Trypanosoma cruzi Putative UMP-CMP kinase, mitochondrial (C4B63_69g57)

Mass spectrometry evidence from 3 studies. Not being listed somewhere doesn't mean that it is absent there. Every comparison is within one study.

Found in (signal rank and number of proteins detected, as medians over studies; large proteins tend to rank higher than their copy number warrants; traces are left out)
- cultured cells [no. 380 of 3200 (1 study)]
- trypomastigotes [no. 620 of 2300 (1 study)]
- cultured cells (Trypanosoma cruzi with Rattus norvegicus) [no. 1000 of 3100 (1 study)]

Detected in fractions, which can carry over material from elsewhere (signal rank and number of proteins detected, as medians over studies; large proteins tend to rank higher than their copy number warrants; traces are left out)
- cultured cells, soluble fraction [no. 560 of 2000 (1 study)]

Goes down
- Trypanosoma cruzi Sylvio X10 amastigotes purified from infected H9-C2 cardiomyocyte cultures vs Trypanosoma cruzi Sylvio X10 epimastigotes from axenic culture | amastigotes vs epimastigotes | 2.7x (n=4)
- Trypanosoma cruzi Sylvio X10 cell culture-derived trypomastigotes from infected H9-C2 cardiomyocyte cultures vs Trypanosoma cruzi Sylvio X10 epimastigotes from axenic culture | cell-derived trypomastigotes vs epimastigotes | 2.6x (n=4)